BT_4630, HTH domain-containing protein, Bacteroides thetaiotaomicron

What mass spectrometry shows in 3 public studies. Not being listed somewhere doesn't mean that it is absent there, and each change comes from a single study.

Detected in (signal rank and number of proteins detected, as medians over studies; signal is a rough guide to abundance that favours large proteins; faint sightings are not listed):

cultured cells (Bacteroides thetaiotaomicron with Agathobacter rectalis); rank 1000 of 2000 (1 study)
cultured cells; rank 1200 of 2000 (3 studies, 1000 to 1500)

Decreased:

rokA (glucokinase) deletion vs wild type — whole cells of Bacteroides thetaiotaomicron VPI-5482 — 1.5× (n=5)